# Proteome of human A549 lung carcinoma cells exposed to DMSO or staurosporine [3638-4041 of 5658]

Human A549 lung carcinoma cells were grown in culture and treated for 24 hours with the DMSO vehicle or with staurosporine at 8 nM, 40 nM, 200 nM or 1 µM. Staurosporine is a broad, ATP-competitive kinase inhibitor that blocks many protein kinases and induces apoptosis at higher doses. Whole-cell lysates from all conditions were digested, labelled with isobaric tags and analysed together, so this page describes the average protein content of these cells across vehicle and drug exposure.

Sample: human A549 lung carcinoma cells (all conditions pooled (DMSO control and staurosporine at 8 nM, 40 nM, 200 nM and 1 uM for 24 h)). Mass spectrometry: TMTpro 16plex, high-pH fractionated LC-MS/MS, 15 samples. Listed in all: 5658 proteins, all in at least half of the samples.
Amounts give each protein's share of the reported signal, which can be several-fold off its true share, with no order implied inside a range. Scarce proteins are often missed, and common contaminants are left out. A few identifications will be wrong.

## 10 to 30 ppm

| Gene | Protein name |
| --- | --- |
| AAMP | Angio-associated migratory cell protein |
| ABCB6 | ATP-binding cassette sub-family B member 6 |
| ABI1 | Abl interactor 1 |
| ACAD11 | Acyl-CoA dehydrogenase family member 11 |
| ACSS2 | Acetyl-coenzyme A synthetase, cytoplasmic |
| ACY1 | Aminoacylase-1 |
| ADGRG6 | Adhesion G-protein coupled receptor G6 |
| ADPRS | ADP-ribosylhydrolase ARH3 |
| AFTPH | Aftiphilin |
| AIDA | Axin interactor, dorsalization-associated protein |
| AKAP1 | A-kinase anchor protein 1, mitochondrial |
| AKT1 | RAC-alpha serine/threonine-protein kinase |
| ALDOC | Fructose-bisphosphate aldolase C |
| ALG13 | UDP-N-acetylglucosamine transferase subunit ALG13 |
| ALG2 | Alpha-1,3/1,6-mannosyltransferase ALG2 |
| ANGPTL3 | Angiopoietin-related protein 3 |
| ANKRD17 | Ankyrin repeat domain-containing protein 17 |
| ANO10 | Anoctamin-10 |
| ANPEP | Aminopeptidase N |
| AP1G2 | AP-1 complex subunit gamma-like 2 |
| AP1S1 | AP-1 complex subunit sigma-1A |
| AP4E1 | AP-4 complex subunit epsilon-1 |
| APP | Amyloid-beta precursor protein |
| APPL2 | DCC-interacting protein 13-beta |
| ARAP1 | Arf-GAP with Rho-GAP domain, ANK repeat and PH domain-containing protein 1 |
| ARFGAP3 | ADP-ribosylation factor GTPase-activating protein 3 |
| ARHGAP12 | Rho GTPase-activating protein 12 |
| ARHGAP26 | Rho GTPase-activating protein 26 |
| ARHGEF11 | Rho guanine nucleotide exchange factor 11 |
| ARSL | Arylsulfatase L |
| ATAD2 | ATPase family AAA domain-containing protein 2 |
| ATG4B | Cysteine protease ATG4B |
| ATP6V1F | V-type proton ATPase subunit F |
| ATXN3 | Ataxin-3 |
| B3GALT6 | Beta-1,3-galactosyltransferase 6 |
| BAIAP2 | BAR/IMD domain-containing adapter protein 2 |
| BAZ2A | Bromodomain adjacent to zinc finger domain protein 2A |
| BCAR1 | Breast cancer anti-estrogen resistance protein 1 |
| BICC1 | Protein bicaudal C homolog 1 |
| BLOC1S1 | Biogenesis of lysosome-related organelles complex 1 subunit 1 |
| BLOC1S3 | Biogenesis of lysosome-related organelles complex 1 subunit 3 |
| BOLA1 | BolA-like protein 1 |
| BTF3L4 | Transcription factor BTF3 homolog 4 |
| C2CD5 | C2 domain-containing protein 5 |
| CARD19 | Caspase recruitment domain-containing protein 19 |
| CASK | Peripheral plasma membrane protein CASK |
| CAV2 | Caveolin-2 |
| CC2D1B | Coiled-coil and C2 domain-containing protein 1B |
| CCDC43 | Coiled-coil domain-containing protein 43 |
| CCDC90B | Coiled-coil domain-containing protein 90B, mitochondrial |
| CDC42BPA | Serine/threonine-protein kinase MRCK alpha |
| CDH1 | Cadherin-1 |
| CDK2AP1/CDK2AP2 | Cyclin-dependent kinase 2-associated protein 1 |
| CELSR1 | Cadherin EGF LAG seven-pass G-type receptor 1 |
| CEP162 | Centrosomal protein of 162 kDa |
| CEP41 | Centrosomal protein of 41 kDa |
| CEP43 | Centrosomal protein 43 |
| CFAP20 | Cilia- and flagella-associated protein 20 |
| CFAP36 | Cilia- and flagella-associated protein 36 |
| CHD2 | Chromodomain-helicase-DNA-binding protein 2 |
| CHD8 | Chromodomain-helicase-DNA-binding protein 8 |
| CHMP6 | Charged multivesicular body protein 6 |
| CHUK | Inhibitor of nuclear factor kappa-B kinase subunit alpha |
| CIAO2A | Cytosolic iron-sulfur assembly component 2A |
| CIAO2B | Cytosolic iron-sulfur assembly component 2B |
| CISD3 | CDGSH iron-sulfur domain-containing protein 3, mitochondrial |
| CLIP2 | CAP-Gly domain-containing linker protein 2 |
| CLK1 | Dual specificity protein kinase CLK1 |
| CMC1 | COX assembly mitochondrial protein homolog |
| CMIP | C-Maf-inducing protein |
| CMTR1 | Cap-specific mRNA (nucleoside-2'-O-)-methyltransferase 1 |
| CNOT10 | CCR4-NOT transcription complex subunit 10 |
| CNOT2 | CCR4-NOT transcription complex subunit 2 |
| COG4 | Conserved oligomeric Golgi complex subunit 4 |
| COMMD10 | COMM domain-containing protein 10 |
| COQ6 | Ubiquinone biosynthesis monooxygenase COQ6, mitochondrial |
| CPLX2 | Complexin-2 |
| CPM | Carboxypeptidase M |
| CRAT | Carnitine O-acetyltransferase |
| CREB1/ATF1 | Cyclic AMP-responsive element-binding protein 1 |
| CRIM1 | Cysteine-rich motor neuron 1 protein |
| CSNK1D | Casein kinase I isoform delta |
| CUSTOS | Protein CUSTOS |
| CUX1 | Homeobox protein cut-like 1 |
| CYP20A1 | Cytochrome P450 20A1 |
| CYP2S1 | Cytochrome P450 2S1 |
| CYP4F11 | Cytochrome P450 4F11 |
| DBI | Acyl-CoA-binding protein |
| DBT | Lipoamide acyltransferase component of branched-chain alpha-keto acid dehydrogenase complex, mitochondrial |
| DCAF1 | DDB1- and CUL4-associated factor 1 |
| DDI2 | Protein DDI1 homolog 2 |
| DDX28 | Probable ATP-dependent RNA helicase DDX28 |
| DDX55 | ATP-dependent RNA helicase DDX55 |
| DEGS1 | Sphingolipid delta(4)-desaturase DES1 |
| DENND10/DENND10P1 | DENN domain-containing protein 10 |
| DERL1 | Derlin-1 |
| DGKA | Diacylglycerol kinase alpha |
| DGUOK | Deoxyguanosine kinase, mitochondrial |
| DHRS1 | Dehydrogenase/reductase SDR family member 1 |
| DHRS3 | Short-chain dehydrogenase/reductase 3 |
| DIMT1 | Dimethyladenosine transferase |
| DLGAP4 | Disks large-associated protein 4 |
| DNAJC21 | DnaJ homolog subfamily C member 21 |
| DNPEP | Aspartyl aminopeptidase |
| DUS3L | tRNA-dihydrouridine(47) synthase [NAD(P)(+)]-like |
| DYNC2H1 | Cytoplasmic dynein 2 heavy chain 1 |
| DYNLT3 | Dynein light chain Tctex-type 3 |
| ECT2 | Protein ECT2 |
| EED | Polycomb protein EED |
| EEF1AKMT4 | EEF1A lysine methyltransferase 4 |
| ENOSF1 | Mitochondrial enolase superfamily member 1 |
| ERCC4 | DNA repair endonuclease XPF |
| ERI1 | 3'-5' exoribonuclease 1 |
| ERI3 | ERI1 exoribonuclease 3 |
| EVPL | Envoplakin |
| EXOC6B | Exocyst complex component 6B |
| EXOC7 | Exocyst complex component 7 |
| FAM98C | Protein FAM98C |
| FANCD2 | Fanconi anemia group D2 protein |
| FAS | Tumor necrosis factor receptor superfamily member 6 |
| FBXL18 | F-box/LRR-repeat protein 18 |
| FBXO30 | F-box only protein 30 |
| FHIP2A | FHF complex subunit HOOK interacting protein 2A |
| FMC1 | Protein FMC1 homolog |
| FN3K | Fructosamine-3-kinase |
| FN3KRP | Ketosamine-3-kinase |
| FNBP1 | Formin-binding protein 1 |
| FNDC3A | Fibronectin type-III domain-containing protein 3A |
| FNDC3B | Fibronectin type III domain-containing protein 3B |
| FRMD8 | FERM domain-containing protein 8 |
| FTH1 | Ferritin heavy chain |
| FUNDC2 | FUN14 domain-containing protein 2 |
| FXN | Frataxin, mitochondrial |
| FZD2 | Frizzled-2 |
| GABPA | GA-binding protein alpha chain |
| GAMT | Guanidinoacetate N-methyltransferase |
| GAN | Gigaxonin |
| GATD1 | Glutamine amidotransferase-like class 1 domain-containing protein 1 |
| GCFC2 | Intron Large complex component GCFC2 |
| GDAP1 | Ganglioside-induced differentiation-associated protein 1 |
| GDE1 | Glycerophosphodiester phosphodiesterase 1 |
| GEMIN8 | Gem-associated protein 8 |
| GFPT2 | Glutamine--fructose-6-phosphate aminotransferase [isomerizing] 2 |
| GGPS1 | Geranylgeranyl pyrophosphate synthase |
| GIPC1 | PDZ domain-containing protein GIPC1 |
| GLYR1 | Cytokine-like nuclear factor N-PAC |
| GMPPA | Mannose-1-phosphate guanylyltransferase regulatory subunit alpha |
| GNAQ | Guanine nucleotide-binding protein G(q) subunit alpha |
| GOSR2 | Golgi SNAP receptor complex member 2 |
| GPATCH1 | G patch domain-containing protein 1 |
| GSTM3 | Glutathione S-transferase Mu 3 |
| HABP4 | Intracellular hyaluronan-binding protein 4 |
| HAVCR1 | Hepatitis A virus cellular receptor 1 |
| HDGFL3 | Hepatoma-derived growth factor-related protein 3 |
| HIF1AN | Hypoxia-inducible factor 1-alpha inhibitor |
| HMG20A | High mobility group protein 20A |
| HMGN3 | High mobility group nucleosome-binding domain-containing protein 3 |
| HPS6 | BLOC-2 complex member HPS6 |
| HSF1 | Heat shock factor protein 1 |
| HTT | Huntingtin |
| IBTK | Inhibitor of Bruton tyrosine kinase |
| IFI35 | Interferon-induced 35 kDa protein |
| IFRD2 | Interferon-related developmental regulator 2 |
| IFT81 | Intraflagellar transport protein 81 homolog |
| IL6ST | Interleukin-6 receptor subunit beta |
| INPP1 | Inositol polyphosphate 1-phosphatase |
| INTS10 | Integrator complex subunit 10 |
| INTS7 | Integrator complex subunit 7 |
| IRGQ | Immunity-related GTPase family Q protein |
| IRS2 | Insulin receptor substrate 2 |
| ISG20L2 | Interferon-stimulated 20 kDa exonuclease-like 2 |
| ISY1 | Pre-mRNA-splicing factor ISY1 homolog |
| ITPRID2 | Protein ITPRID2 |
| ITPRIP | Inositol 1,4,5-trisphosphate receptor-interacting protein |
| ITSN1 | Intersectin-1 |
| JAG1 | Protein jagged-1 |
| KAT7 | Histone acetyltransferase KAT7 |
| KDM2A | Lysine-specific demethylase 2A |
| KHDC4 | KH homology domain-containing protein 4 |
| KIF16B | Kinesin-like protein KIF16B |
| KIN | DNA/RNA-binding protein KIN17 |
| KLC4 | Kinesin light chain 4 |
| KTI12 | Protein KTI12 homolog |
| KYAT3 | Kynurenine--oxoglutarate transaminase 3 |
| LARS2 | Leucine--tRNA ligase, mitochondrial |
| LDAH | Lipid droplet-associated hydrolase |
| LGALS3BP | Galectin-3-binding protein |
| LGMN | Legumain |
| LPCAT1 | Lysophosphatidylcholine acyltransferase 1 |
| LPCAT2 | Lysophosphatidylcholine acyltransferase 2 |
| LRIF1 | Ligand-dependent nuclear receptor-interacting factor 1 |
| LSM4 | U6 snRNA-associated Sm-like protein LSm4 |
| LYSMD2 | LysM and putative peptidoglycan-binding domain-containing protein 2 |
| LZIC | Protein LZIC |
| LZTFL1 | Leucine zipper transcription factor-like protein 1 |
| MAEA | E3 ubiquitin-protein transferase MAEA |
| MAN2B1 | Lysosomal alpha-mannosidase |
| MAP4K5 | Mitogen-activated protein kinase kinase kinase kinase 5 |
| MAPRE3 | Microtubule-associated protein RP/EB family member 3 |
| MARK2 | Serine/threonine-protein kinase MARK2 |
| MBLAC2 | Acyl-coenzyme A thioesterase MBLAC2 |
| MDC1 | Mediator of DNA damage checkpoint protein 1 |
| MECP2 | Methyl-CpG-binding protein 2 |
| MED1 | Mediator of RNA polymerase II transcription subunit 1 |
| MED12 | Mediator of RNA polymerase II transcription subunit 12 |
| MED23 | Mediator of RNA polymerase II transcription subunit 23 |
| MED24 | Mediator of RNA polymerase II transcription subunit 24 |
| MED6 | Mediator of RNA polymerase II transcription subunit 6 |
| MFAP1 | Microfibrillar-associated protein 1 |
| MGAT1 | Alpha-1,3-mannosyl-glycoprotein 2-beta-N-acetylglucosaminyltransferase |
| MICALL1 | MICAL-like protein 1 |
| MINPP1 | Multiple inositol polyphosphate phosphatase 1 |
| MMUT | Methylmalonyl-CoA mutase, mitochondrial |
| MOSPD2 | Motile sperm domain-containing protein 2 |
| MRPL10 | Large ribosomal subunit protein uL10m |
| MRPL18 | Large ribosomal subunit protein uL18m |
| MRPS14 | Small ribosomal subunit protein uS14m |
| MRPS16 | Small ribosomal subunit protein bS16m |
| MT-CO1 | Cytochrome c oxidase subunit 1 |
| MTG1 | Mitochondrial ribosome-associated GTPase 1 |
| MTPN | Myotrophin |
| MUC5AC | Mucin-5AC |
| MVK | Mevalonate kinase |
| NACC1 | Nucleus accumbens-associated protein 1 |
| NCAPG2 | Condensin-2 complex subunit G2 |
| NCOA3 | Nuclear receptor coactivator 3 |
| NDUFA7 | NADH dehydrogenase [ubiquinone] 1 alpha subcomplex subunit 7 |
| NDUFB6 | NADH dehydrogenase [ubiquinone] 1 beta subcomplex subunit 6 |
| NFAT5 | Nuclear factor of activated T-cells 5 |
| NFYC | Nuclear transcription factor Y subunit gamma |
| NHEJ1 | Non-homologous end-joining factor 1 |
| NHSL3 | NHS-like protein 3 |
| NID1 | Nidogen-1 |
| NKIRAS2 | NF-kappa-B inhibitor-interacting Ras-like protein 2 |
| NLE1 | Notchless protein homolog 1 |
| NOL3 | Nucleolar protein 3 |
| NOPCHAP1 | NOP protein chaperone 1 |
| NOSIP | Nitric oxide synthase-interacting protein |
| NTN4 | Netrin-4 |
| NUBP1 | Cytosolic Fe-S cluster assembly factor NUBP1 |
| NUDCD2 | NudC domain-containing protein 2 |
| NUDT14 | Uridine diphosphate glucose pyrophosphatase NUDT14 |
| NUDT2 | Bis(5'-nucleosyl)-tetraphosphatase [asymmetrical] |
| ORC1 | Origin recognition complex subunit 1 |
| ORC5 | Origin recognition complex subunit 5 |
| OSBPL11 | Oxysterol-binding protein-related protein 11 |
| PCTP | Phosphatidylcholine transfer protein |
| PET117 | Protein PET117 homolog, mitochondrial |
| PEX11B | Peroxisomal membrane protein 11B |
| PEX3 | Peroxisomal biogenesis factor 3 |
| PFKFB2 | 6-phosphofructo-2-kinase/fructose-2,6-bisphosphatase 2 |
| PGGT1B | Geranylgeranyl transferase type-1 subunit beta |
| PI4KA | Phosphatidylinositol 4-kinase alpha |
| PIP5K1A | Phosphatidylinositol 4-phosphate 5-kinase type-1 alpha |
| PLBD2 | Putative phospholipase B-like 2 |
| PML | Protein PML |
| PMS2 | Mismatch repair endonuclease PMS2 |
| POF1B | Protein POF1B |
| POGLUT1 | Protein O-glucosyltransferase 1 |
| POGLUT3 | Protein O-glucosyltransferase 3 |
| POLR1D | DNA-directed RNA polymerases I and III subunit RPAC2 |
| POLR1G | DNA-directed RNA polymerase I subunit RPA34 |
| POM121 | Nuclear envelope pore membrane protein POM 121 |
| PPFIBP2 | Liprin-beta-2 |
| PPHLN1 | Periphilin-1 |
| PPIP5K2 | Inositol hexakisphosphate and diphosphoinositol-pentakisphosphate kinase 2 |
| PPP1R12C | Protein phosphatase 1 regulatory subunit 12C |
| PPP1R18 | Phostensin |
| PPP1R9A | Neurabin-1 |
| PPWD1 | Peptidylprolyl isomerase domain and WD repeat-containing protein 1 |
| PREPL | Prolyl endopeptidase-like |
| PRIM2 | DNA primase large subunit |
| PRKAG1 | 5'-AMP-activated protein kinase subunit gamma-1 |
| PRNP | Major prion protein |
| PRORP | Mitochondrial ribonuclease P catalytic subunit |
| PRPF38A | Pre-mRNA-splicing factor 38A |
| PRXL2A | Peroxiredoxin-like 2A |
| PSMG2 | Proteasome assembly chaperone 2 |
| PTDSS1 | Phosphatidylserine synthase 1 |
| PTPRK | Receptor-type tyrosine-protein phosphatase kappa |
| QPCTL | Glutaminyl-peptide cyclotransferase-like protein |
| R3HCC1 | R3H and coiled-coil domain-containing protein 1 |
| RAB11FIP1 | Rab11 family-interacting protein 1 |
| RAB2B | Ras-related protein Rab-2B |
| RAB5A | Ras-related protein Rab-5A |
| RAB9A | Ras-related protein Rab-9A |
| RABEPK | Rab9 effector protein with kelch motifs |
| RABGGTB | Geranylgeranyl transferase type-2 subunit beta |
| RALB | Ras-related protein Ral-B |
| RALGAPB | Ral GTPase-activating protein subunit beta |
| RANBP10 | Ran-binding protein 10 |
| RANBP9 | Ran-binding protein 9 |
| RASSF7 | Ras association domain-containing protein 7 |
| RAVER1 | Ribonucleoprotein PTB-binding 1 |
| RBM5 | RNA-binding protein 5 |
| RBM6 | RNA-binding protein 6 |
| RETREG3 | Reticulophagy regulator 3 |
| REXO4 | RNA exonuclease 4 |
| RHBDF2 | Inactive rhomboid protein 2 |
| RHOB | Rho-related GTP-binding protein RhoB |
| RICTOR | Rapamycin-insensitive companion of mTOR |
| RIPK2 | Receptor-interacting serine/threonine-protein kinase 2 |
| RMDN3 | Regulator of microtubule dynamics protein 3 |
| ROR1 | Inactive tyrosine-protein kinase transmembrane receptor ROR1 |
| RPF1 | Ribosome production factor 1 |
| RPLP1 | Large ribosomal subunit protein P1 |
| RPS4Y1 | Small ribosomal subunit protein eS4, Y isoform 1 |
| RTF2 | Replication termination factor 2 |
| RTN1 | Reticulon-1 |
| RTN4RL2 | Reticulon-4 receptor-like 2 |
| RUSF1 | RUS family member 1 |
| RWDD4 | RWD domain-containing protein 4 |
| SBF1 | Myotubularin-related protein 5 |
| SCAMP4 | Secretory carrier-associated membrane protein 4 |
| SCARB1 | Scavenger receptor class B member 1 |
| SCPEP1 | Retinoid-inducible serine carboxypeptidase |
| SDE2 | Splicing regulator SDE2 |
| SEC61A1 | Protein transport protein Sec61 subunit alpha isoform 1 |
| SEC61B | Protein transport protein Sec61 subunit beta |
| SELENBP1 | Methanethiol oxidase |
| SELENOS | Selenoprotein S |
| SENP3 | Sentrin-specific protease 3 |
| SHKBP1 | SH3KBP1-binding protein 1 |
| SIRT1 | NAD-dependent protein deacetylase sirtuin-1 |
| SKIC2 | Superkiller complex protein 2 |
| SLC19A1 | Reduced folate transporter |
| SLC22A3 | Solute carrier family 22 member 3 |
| SLC35A4 | SLC35A4 upstream open reading frame protein |
| SLC35F6 | Solute carrier family 35 member F6 |
| SMARCB1 | SWI/SNF-related matrix-associated actin-dependent regulator of chromatin subfamily B member 1 |
| SMG8 | Nonsense-mediated mRNA decay factor SMG8 |
| SNAP25 | Synaptosomal-associated protein 25 |
| SNIP1 | Smad nuclear-interacting protein 1 |
| SNRPF | Small nuclear ribonucleoprotein F |
| SPECC1L | Cytospin-A |
| SRPK2 | SRSF protein kinase 2 |
| SSU72 | RNA polymerase II subunit A C-terminal domain phosphatase SSU72 |
| STAT5B | Signal transducer and activator of transcription 5B |
| STK38 | Serine/threonine-protein kinase 38 |
| STRIP1 | Striatin-interacting protein 1 |
| STX10 | Syntaxin-10 |
| STXBP1 | Syntaxin-binding protein 1 |
| SUMF1 | Formylglycine-generating enzyme |
| SYNJ2 | Synaptojanin-2 |
| SYNRG | Synergin gamma |
| SZRD1 | SUZ RNA-binding domain-containing |
| TAB1 | TGF-beta-activated kinase 1 and MAP3K7-binding protein 1 |
| TAF9 | Transcription initiation factor TFIID subunit 9 |
| TAOK3 | Serine/threonine-protein kinase TAO3 |
| TBCC | Tubulin-specific chaperone C |
| TCAF1 | TRPM8 channel-associated factor 1 |
| TDRKH | Tudor and KH domain-containing protein |
| TGFB1 | Transforming growth factor beta-1 proprotein |
| TIMELESS | Protein timeless homolog |
| TIMM29 | Mitochondrial import inner membrane translocase subunit Tim29 |
| TIMMDC1 | Complex I assembly factor TIMMDC1, mitochondrial |
| TLE1/TLE4 | Transducin-like enhancer protein 1 |
| TLK1 | Serine/threonine-protein kinase tousled-like 1 |
| TMEM230 | Transmembrane protein 230 |
| TMEM87B | Transmembrane protein 87B |
| TMEM9 | Proton-transporting V-type ATPase complex assembly regulator TMEM9 |
| TMEM97 | Sigma intracellular receptor 2 |
| TMSB4X | Thymosin beta-4 |
| TOM1 | Target of Myb1 membrane trafficking protein |
| TOM1L1 | TOM1-like protein 1 |
| TOMM5 | Mitochondrial import receptor subunit TOM5 homolog |
| TP53RK | EKC/KEOPS complex subunit TP53RK |
| TRAPPC11 | Trafficking protein particle complex subunit 11 |
| TRIM5 | Tripartite motif-containing protein 5 |
| TRPM4 | Transient receptor potential cation channel subfamily M member 4 |
| TSPAN15 | Tetraspanin-15 |
| TTC28 | Tetratricopeptide repeat protein 28 |
| TTI1 | TELO2-interacting protein 1 homolog |
| UBE2H | Ubiquitin-conjugating enzyme E2 H |
| UBIAD1 | UbiA prenyltransferase domain-containing protein 1 |
| UFSP2 | Ufm1-specific protease 2 |
| UNK | RING finger protein unkempt homolog |
| URB2 | Unhealthy ribosome biogenesis protein 2 homolog |
| USP25 | Ubiquitin carboxyl-terminal hydrolase 25 |
| USP36 | Ubiquitin carboxyl-terminal hydrolase 36 |
| VAMP7 | Vesicle-associated membrane protein 7 |
| VPS18 | Vacuolar protein sorting-associated protein 18 homolog |
| VPS25 | Vacuolar protein-sorting-associated protein 25 |
| VPS35L | VPS35 endosomal protein-sorting factor-like |
| VPS50 | Syndetin |
| VPS51 | Vacuolar protein sorting-associated protein 51 homolog |
| VPS52 | Vacuolar protein sorting-associated protein 52 homolog |
| VPS72 | Vacuolar protein sorting-associated protein 72 homolog |
| VTI1B | Vesicle transport through interaction with t-SNAREs homolog 1B |
| VWA8 | von Willebrand factor A domain-containing protein 8 |
| WBP2 | WW domain-binding protein 2 |
| WDR55 | WD repeat-containing protein 55 |
| XPC | DNA repair protein complementing XP-C cells |
| YBX3 | Y-box-binding protein 3 |
| YIF1A | Protein YIF1A |
| YIPF5 | Protein YIPF5 |
| ZDHHC13 | Palmitoyltransferase ZDHHC13 |
| ZFC3H1 | Zinc finger C3H1 domain-containing protein |
| ZMIZ1 | Zinc finger MIZ domain-containing protein 1 |
| ZNF280D | Zinc finger protein 280D |
| ZNF330 | Zinc finger protein 330 |
| ZNF830 | Zinc finger protein 830 |
| ZNHIT2 | Zinc finger HIT domain-containing protein 2 |
| ZWILCH | Protein zwilch homolog |